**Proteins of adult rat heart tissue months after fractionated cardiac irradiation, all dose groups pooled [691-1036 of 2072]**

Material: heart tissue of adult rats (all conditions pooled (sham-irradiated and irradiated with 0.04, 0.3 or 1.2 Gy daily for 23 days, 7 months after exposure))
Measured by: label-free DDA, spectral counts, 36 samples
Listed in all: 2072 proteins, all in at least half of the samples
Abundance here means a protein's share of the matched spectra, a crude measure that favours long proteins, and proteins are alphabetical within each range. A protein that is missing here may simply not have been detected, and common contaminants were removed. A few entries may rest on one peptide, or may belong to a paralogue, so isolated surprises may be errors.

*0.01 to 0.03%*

| Gene | Name |
| --- | --- |
| Abcb7 | ATP-binding cassette sub-family B member 7, mitochondrial |
| Abi3bp | ABI family member 3-binding protein |
| Acaa1a | 3-ketoacyl-CoA thiolase A, peroxisomal |
| Acacb | Acetyl-CoA carboxylase beta |
| Acad10 | Acyl-CoA dehydrogenase family, member 10 |
| Acad8 | Acyl-CoA dehydrogenase family, member 8 |
| Acin1 | Apoptotic chromatin condensation inducer 1 |
| Acot13 | Acyl-CoA thioesterase 13 |
| Acox1 | Peroxisomal acyl-coenzyme A oxidase 1 |
| Acsf3 | Acyl-CoA synthetase family member 3 |
| Actb | Actin, cytoplasmic 1 |
| Actn1 | Alpha-actinin-1 |
| Acy1a | Aminoacylase-1A |
| Acyp1 | Acylphosphatase |
| Acyp2 | Acylphosphatase-2 |
| Add3 | Gamma-adducin |
| Adh5 | Alcohol dehydrogenase class-3 |
| Adipoq | Adiponectin, C1Q and collagen domain-containing |
| Adk | Adenosine kinase |
| Adsl | Adenylosuccinate lyase |
| Agfg1 | Arf-GAP domain and FG repeat-containing protein 1 |
| Aimp1 | Aminoacyl tRNA synthetase complex-interacting multifunctional protein 1 |
| Ak3 | GTP:AMP phosphotransferase AK3, mitochondrial |
| Ak4 | Adenylate kinase 4, mitochondrial |
| Akap6 | A kinase (PRKA) anchor protein 6 |
| Alad | Delta-aminolevulinic acid dehydratase |
| Alpk2 | Alpha-kinase 2 |
| Ank1 | Ankyrin 1 |
| Ank3 | Ankyrin-3 |
| Anp32e | Acidic leucine-rich nuclear phosphoprotein 32 family member E |
| Anxa4 | Annexin |
| Aoc3 | Amine oxidase [copper-containing] 3 |
| Aprt | Adenine phosphoribosyltransferase |
| Arfgap2 | ADP-ribosylation factor GTPase-activating protein 2 |
| Arhgap1 | Rho GTPase-activating protein 1 |
| Arl6ip5 | PRA1 family protein |
| Arpp19 | cAMP-regulated phosphoprotein 19 |
| Art3 | NAD(P)(+)--arginine ADP-ribosyltransferase |
| Asph | Aspartate-beta-hydroxylase |
| Atad1 | Outer mitochondrial transmembrane helix translocase |
| Atox1 | Copper transport protein ATOX1 |
| Atp5if1 | ATPase inhibitor, mitochondrial |
| Atp5mpl | ATP synthase subunit ATP5MPL, mitochondrial |
| Atp6v1a | ATPase H+-transporting V1 subunit A |
| Atp6v1e1 | ATPase, H+ transporting, V1 subunit E isoform 1, isoform CRA_a |
| Atxn2 | Ataxin 2 |
| Bcl2l13 | BCL2-like 13 |
| Bdh1 | D-beta-hydroxybutyrate dehydrogenase, mitochondrial |
| Bnip3 | BCL2-interacting protein 3 |
| Bphl | Biphenyl hydrolase-like |
| Bzw2 | eIF5-mimic protein 1 |
| Cacna2d1 | Voltage-dependent calcium channel subunit alpha-2/delta-1 |
| Cand1 | Cullin-associated NEDD8-dissociated protein 1 |
| Cand2 | Cullin-associated NEDD8-dissociated protein 2 |
| Cap1 | Adenylyl cyclase-associated protein 1 |
| Capn2 | Calpain-2 catalytic subunit |
| Carhsp1 | Calcium-regulated heat stable protein 1 |
| Cav3 | Caveolin-3 |
| Cbx1 | Chromobox 1 |
| Cbx3 | Chromobox 3 |
| Ccdc124 | Coiled-coil domain-containing 124 |
| Cct7 | T-complex protein 1 subunit eta |
| Cd47 | Leukocyte surface antigen CD47 |
| Cd48 | CD48 antigen |
| Cd81 | CD81 antigen |
| Cdkn1b | Cyclin dependent kinase inhibitor |
| CEFIP | Cardiac-enriched FHL2-interacting protein |
| Ces1c | Carboxylesterase 1C |
| Ces1d | Carboxylic ester hydrolase |
| Cfb | Complement factor B |
| Chmp4b | Uncharacterized protein |
| Ciapin1 | Anamorsin |
| Cirbp | Cold-inducible RNA-binding protein |
| Cisd2 | CDGSH iron sulfur domain 2 |
| Clic4 | Chloride intracellular channel protein |
| Cluh | Clustered mitochondria protein homolog |
| Cmpk1 | UMP-CMP kinase |
| Cndp2 | Cytosolic non-specific dipeptidase |
| Cnpy2 | Canopy 2 homolog (Zebrafish) |
| Col6a1 | Collagen type VI alpha 1 chain |
| Cops4 | COP9 signalosome complex subunit 4 |
| Coq5 | 2-methoxy-6-polyprenyl-1,4-benzoquinol methylase, mitochondrial |
| Coq6 | Ubiquinone biosynthesis monooxygenase COQ6, mitochondrial |
| Cox6a2 | Cytochrome c oxidase subunit 6A, mitochondrial |
| Cpq | Carboxypeptidase Q |
| Crk | Adapter molecule crk |
| Crkl | Crk-like protein |
| Crp | C-reactive protein |
| Ctnnb1 | Catenin beta-1 |
| Ctsl | Procathepsin L |
| Cyb5b | Cytochrome b5 type B |
| Cygb | Cytoglobin |
| Dcn | Decorin |
| Ddb1 | DNA damage-binding protein 1 |
| Ddrgk1 | DDRGK domain-containing 1 |
| Dglucy | D-glutamate cyclase |
| Dhrs4 | Dehydrogenase/reductase SDR family member 4 |
| Diablo | Diablo homolog (Drosophila) |
| Dnaja2 | DnaJ homolog subfamily A member 2 |
| Dnaja3 | DnaJ heat shock protein family (Hsp40) member A3 |
| Dnajb4 | DnaJ (Hsp40) homolog, subfamily B, member 4 |
| Dnajc5 | DnaJ (Hsp40) homolog, subfamily C, member 5, isoform CRA_a |
| Dnajc8 | DnaJ homolog subfamily C member 8 |
| Dstn | Destrin |
| Dut | Deoxyuridine 5'-triphosphate nucleotidohydrolase |
| Dync1i2 | Cytoplasmic dynein 1 intermediate chain 2 |
| Eif1 | Eukaryotic translation initiation factor 1 |
| Eif4g1 | Eukaryotic translation initiation factor 4 gamma, 1 |
| Eif4h | Eukaryotic translation initiation factor 4H |
| Elob | Elongin-B |
| Eml1 | Echinoderm microtubule-associated protein-like 1 |
| Enah | ENAH, actin regulator |
| Endog | Endonuclease G |
| Enpep | Glutamyl aminopeptidase |
| Epb41 | Erythrocyte membrane protein band 4.1 |
| Epb41l1 | Band 4.1-like protein 1 |
| Epb41l3 | Erythrocyte membrane protein band 4.1-like 3 |
| Esd | S-formylglutathione hydrolase |
| Etl4 | Enhancer trap locus 4 |
| Ewsr1 | RNA-binding protein EWS-like |
| Ezr | Ezrin |
| Fabp5 | Fatty acid-binding protein 5 |
| Fadd | FAS-associated death domain protein |
| Fahd1 | Oxaloacetate tautomerase FAHD1, mitochondrial |
| Fam210a | Protein FAM210A |
| Fbn1 | Fibrillin 1 |
| Fgb | Fibrinogen beta chain |
| Fhl1 | Four and a half LIM domains 1, isoform CRA_e |
| Fxr1 | RNA-binding protein FXR1 |
| Gadd45gip1 | Large ribosomal subunit protein mL64 |
| Ganab | Alpha glucosidase 2 alpha neutral subunit (Predicted) |
| Gbe1 | Glucan (1,4-alpha-), branching enzyme 1 |
| Gbp1 | Uncharacterized protein |
| Gc | Vitamin D-binding protein |
| Gmpr | GMP reductase 1 |
| Gnas | Guanine nucleotide-binding protein G(s) subunit alpha isoforms short |
| Golga2 | Golgin subfamily A member 2 |
| Golgb1 | Golgin B1 |
| Gpd1l | Glycerol-3-phosphate dehydrogenase |
| Gpx3 | Glutathione peroxidase |
| Grsf1 | G-rich RNA sequence-binding factor 1 |
| Gsta4 | Glutathione S-transferase alpha-4 |
| Gstk1 | Glutathione S-transferase kappa 1 |
| Gstm7 | Glutathione S-transferase Mu 7 |
| Gstp1 | Glutathione S-transferase P |
| H1-5 | Histone H1.5 |
| H2afv | Histone H2A |
| Hccs | Cytochrome c heme lyase |
| Hdgfl3 | Hepatoma-derived growth factor-related protein 3 |
| Hint2 | Histidine triad nucleotide binding protein 2 (Predicted), isoform CRA_a |
| Hk2 | Hexokinase-2 |
| Hmga1 | High mobility group protein HMG-I/HMG-Y |
| Hmgb3 | Hmgb3 protein |
| Hmgcl | Hydroxymethylglutaryl-CoA lyase, mitochondrial |
| Hnrnpa1 | Heterogeneous nuclear ribonucleoprotein A1 |
| Hnrnpc | Heterogeneous nuclear ribonucleoprotein C |
| Hnrnpdl | Heterogeneous nuclear ribonucleoprotein D-like |
| Hnrnpl | Heterogeneous nuclear ribonucleoprotein L |
| Hnrnpu | Heterogeneous nuclear ribonucleoprotein U |
| Hspb8 | Heat shock protein beta-8 |
| Idh1 | Isocitrate dehydrogenase [NADP] cytoplasmic |
| Igh-1a | Ig gamma-2B chain C region |
| Ighm | Immunoglobulin heavy constant mu |
| Impa1 | Inositol-1-monophosphatase |
| Ipo5 | Importin 5 |
| Itga7 | Integrin alpha-7 |
| Itih1 | Inter-alpha trypsin inhibitor, heavy chain 1 |
| Jpt1 | Jupiter microtubule associated homolog 1 |
| Kif1b | 6-phosphogluconate dehydrogenase, decarboxylating |
| Kyat1 | Kynurenine--oxoglutarate transaminase 1 |
| Lama4 | Laminin subunit alpha 4 |
| Lmnb2 | Lamin B2 |
| LOC100360057 | 60S ribosomal protein L22 |
| LOC100360647 | 40S ribosomal protein S30 |
| LOC100363452 | 40S ribosomal protein S8 |
| LOC103694855 | Beta-globin |
| LOC103694869 | Isochorismatase domain-containing protein 1 |
| Lpp | Lipoma-preferred partner homolog |
| Lrrc59 | Leucine-rich repeat-containing protein 59 |
| Lrrfip1 | Leucine-rich repeat flightless-interacting protein 1 |
| Lsamp | Limbic system-associated membrane protein |
| Lyrm7 | Complex III assembly factor LYRM7 |
| Manf | Mesencephalic astrocyte-derived neurotrophic factor |
| Map6 | Microtubule-associated protein 6 |
| Mapre2 | Microtubule-associated protein RP/EB family member 2 |
| Mcam | Cell surface glycoprotein MUC18 |
| Mcee | Methylmalonyl CoA epimerase |
| Me1 | Malic enzyme |
| Mecr | Enoyl-[acyl-carrier-protein] reductase, mitochondrial |
| Mgst3 | Microsomal glutathione S-transferase 3 |
| Mia2 | MIA SH3 domain ER export factor 2 |
| Mmab | Corrinoid adenosyltransferase |
| Mpc1 | Mitochondrial pyruvate carrier 1 |
| Mt-nd1 | NADH-ubiquinone oxidoreductase chain 1 |
| Mt-nd2 | NADH-ubiquinone oxidoreductase chain 2 |
| Mtfr1l | Mitochondrial fission regulator 1-like |
| Mtx2 | Metaxin 2 |
| Mycbp | Myc-binding protein |
| Myh11 | Myosin-11 |
| Myl6 | Myl6 protein |
| Myo18a | Myosin XVIIIa |
| Mypn | Myopalladin |
| Naxe | NAD(P)H-hydrate epimerase |
| Ndufa11 | NADH dehydrogenase [ubiquinone] 1 alpha subcomplex subunit 11 |
| Ndufa8 | NADH dehydrogenase [ubiquinone] 1 alpha subcomplex subunit 8 |
| Ndufaf2 | NADH:ubiquinone oxidoreductase complex assembly factor 2 |
| Ndufaf4 | NADH dehydrogenase [ubiquinone] 1 alpha subcomplex assembly factor 4 |
| Ndufb1 | NADH dehydrogenase [ubiquinone] 1 beta subcomplex subunit 1 |
| Nedd8 | Ubiquitin-like protein NEDD8 |
| Nfu1 | Histone cell cycle regulation defective interacting protein 5 (Predicted), isoform CRA_a |
| Nt5c2 | Cytosolic purine 5'-nucleotidase |
| Nt5e | 5' nucleotidase, ecto |
| Nucb2 | Nucleobindin-2 |
| Optn | Optineurin |
| Oxr1 | Oxidation resistance protein 1 |
| Oxsm | 3-oxoacyl-[acyl-carrier-protein] synthase, mitochondrial |
| Oxsr1 | Oxidative stress-responsive kinase 1 |
| Pafah1b1 | Platelet-activating factor acetylhydrolase IB subunit alpha |
| Pcbp2 | Poly(rC)-binding protein 2 |
| Pcm1 | Pericentriolar material 1 |
| Pcmt1 | Protein-L-isoaspartate(D-aspartate) O-methyltransferase |
| Pdap1 | 28 kDa heat- and acid-stable phosphoprotein |
| Pdcd6ip | Programmed cell death 6-interacting protein |
| Pdk2 | [Pyruvate dehydrogenase (acetyl-transferring)] kinase isozyme 2, mitochondrial |
| Pdlim3 | PDZ and LIM domain 3, isoform CRA_a |
| Pex14 | Peroxisomal membrane protein PEX14 |
| Pfkl | ATP-dependent 6-phosphofructokinase, liver type |
| Pgls | 6-phosphogluconolactonase |
| Phldb1 | Pleckstrin homology-like domain family B member 1 |
| Pin1 | Peptidyl-prolyl cis-trans isomerase |
| Pmpca | Mitochondrial-processing peptidase subunit alpha |
| Pnp | Purine nucleoside phosphorylase |
| Ppif | Peptidyl-prolyl cis-trans isomerase F, mitochondrial |
| Ppp1r12c | Protein phosphatase 1 regulatory subunit |
| Ppp1r2 | Protein phosphatase inhibitor 2 |
| Prkcsh | Protein kinase C substrate 80K-H |
| Prrc2a | Protein PRRC2A |
| Psma1 | Proteasome subunit alpha type-1 |
| Psma2 | Proteasome subunit alpha type-2 |
| Psma5 | Proteasome subunit alpha type-5 |
| Psma6 | Proteasome subunit alpha type-6 |
| Psmb3 | Proteasome subunit beta type-3 |
| Psmb5 | Proteasome subunit beta |
| Psmc4 | 26S proteasome regulatory subunit 6B |
| Psmc5 | 26S proteasome regulatory subunit 8 |
| Psmc6 | Proteasome 26S subunit, ATPase 6 |
| Psmd11 | 26S proteasome non-ATPase regulatory subunit 11 |
| Psmd12 | Proteasome (Prosome, macropain) 26S subunit, non-ATPase, 12 |
| Psmd13 | 26S proteasome non-ATPase regulatory subunit 13 |
| Psmd4 | Antisecretory factor |
| Psme2 | Proteasome activator complex subunit 2 |
| Ptges2 | Prostaglandin E synthase 2 |
| Ptpn11 | Tyrosine-protein phosphatase non-receptor type 11 |
| Pura | Transcriptional activator protein Pur-alpha |
| Pym1 | PYM homolog 1, exon junction complex-associated factor |
| Qdpr | Dihydropteridine reductase |
| Rab11b | Ras-related protein Rab-11B |
| Rab14 | Ras-related protein Rab-14 |
| Rab2a | Ras-related protein Rab-2A |
| Rab7a | Ras-related protein Rab-7a |
| Rack1 | Small ribosomal subunit protein RACK1 |
| Rbpms | RNA-binding protein with multiple splicing |
| Rcn1 | Reticulocalbin 1 |
| Rdx | Radixin |
| RGD1310507 | Similar to RIKEN cDNA 1300017J02 |
| RGD1562451 | Polyadenylate-binding protein |
| Rhoa | Transforming protein RhoA |
| Rnh1 | Ribonuclease inhibitor |
| Rock2 | Rho-associated protein kinase 2 |
| Rpl10a | Large ribosomal subunit protein uL1 |
| Rpl13 | Large ribosomal subunit protein eL13 |
| Rpl15 | Large ribosomal subunit protein eL15 |
| Rpl24 | 60S ribosomal protein L24 |
| Rpl27 | Large ribosomal subunit protein eL27 |
| Rpl3l | Ribosomal protein L3-like |
| Rps10 | Small ribosomal subunit protein eS10 |
| Rps13 | Small ribosomal subunit protein uS15 |
| Rps15 | Small ribosomal subunit protein uS19 |
| Rps16 | Small ribosomal subunit protein uS9 |
| Rps19l2 | Ribosomal protein S19-like2 |
| Rps25l3 | 40S ribosomal protein S25 |
| Rps4x | 40S ribosomal protein S4 |
| Rps5 | 40S ribosomal protein S5 |
| Rps7 | Small ribosomal subunit protein eS7 |
| Rps9 | Small ribosomal subunit protein uS4 |
| Rtn4ip1 | Reticulon 4-interacting protein 1 |
| Sar1a | Secretion-associated, Ras-related GTPase 1A |
| Sarnp | SAP domain-containing ribonucleoprotein |
| Sccpdh | Saccharopine dehydrogenase-like oxidoreductase |
| Sdhc | Succinate dehydrogenase complex subunit C |
| Serpina3m | Serine protease inhibitor A3M |
| Serpina4 | Serine (Or cysteine) proteinase inhibitor, clade A (Alpha-1 antiproteinase, antitrypsin), member 4 |
| Serpina6 | Corticosteroid-binding globulin |
| Serpinf2 | Serpin family F member 2 |
| Serping1 | Plasma protease C1 inhibitor |
| Serpinh1 | Serine (Or cysteine) proteinase inhibitor, clade H, member 1, isoform CRA_b |
| Sf1 | Splicing factor 1 |
| Sgcb | Sarcoglycan, beta |
| Sgcd | Sarcoglycan, delta |
| Sirt3 | NAD-dependent protein deacetylase |
| Skp1 | S-phase kinase-associated protein 1 |
| Slain2 | SLAIN motif family, member 2 |
| Slc25a31 | Solute carrier family 25 member 31 |
| Slc44a2 | Choline transporter-like protein 2 |
| Snap23 | Synaptosomal-associated protein 23 |
| Snca | Alpha-synuclein |
| Snta1 | Snta1 protein |
| Sntb1 | Syntrophin, basic 1 (Predicted) |
| Speg | Striated muscle-specific serine/threonine-protein kinase |
| St13 | Hsc70-interacting protein |
| Stmn1 | Stathmin |
| Strap | Serine-threonine kinase receptor-associated protein |
| Stx7 | Syntaxin-7 |
| Stx8 | Syntaxin-8 |
| Sync | Syncoilin (Predicted) |
| Syncrip | Heterogeneous nuclear ribonucleoprotein Q |
| Synj2bp | Synaptojanin-2-binding protein |
| Szrd1 | SUZ RNA-binding domain-containing |
| Timm50 | Mitochondrial import inner membrane translocase subunit TIM50 |
| Timm8a | Mitochondrial import inner membrane translocase subunit Tim8 A |
| Tjp2 | Tight junction protein 2 |
| Tmem143 | Transmembrane protein 143 |
| Tom1 | Target of myb1 homolog (Chicken) |
| Tom1l2 | Target of myb1-like 2 membrane-trafficking protein |
| Tomm20 | Mitochondrial import receptor subunit TOM20 homolog |
| Tpd52 | Tumor protein D52 |
| Tpm4 | Tropomyosin alpha-4 chain |
| Tpp2 | Tripeptidyl-peptidase 2 |
| Tsfm | Elongation factor Ts, mitochondrial |
| Ttc1 | Tetratricopeptide repeat domain 1 |
| Txn | Thioredoxin |
| Txn2 | Thioredoxin, mitochondrial |
| Ubap2 | Ubiquitin-associated protein 2 |
| Ube2n | Ubiquitin-conjugating enzyme E2 N |
| Usp14 | Ubiquitin carboxyl-terminal hydrolase |
| Usp5 | Ubiquitin carboxyl-terminal hydrolase |
| Vapa | Vesicle-associated membrane protein-associated protein A |
| Vat1 | Synaptic vesicle membrane protein VAT-1 homolog |
| Vti1b | Vesicle transport through interaction with t-SNAREs homolog 1B |
| Wasl | Actin nucleation-promoting factor WASL |
| Wipf3 | WAS/WASL-interacting protein family member 3 |
| Xdh | Xanthine dehydrogenase/oxidase |
| Xirp2 | Xin actin-binding repeat-containing protein 2 |
| Ybx3 | Y-box-binding protein 3 |
| Zadh2 | Zinc-binding alcohol dehydrogenase, domain-containing 2 |
| Zbed5 | Zinc finger BED-type containing 5 |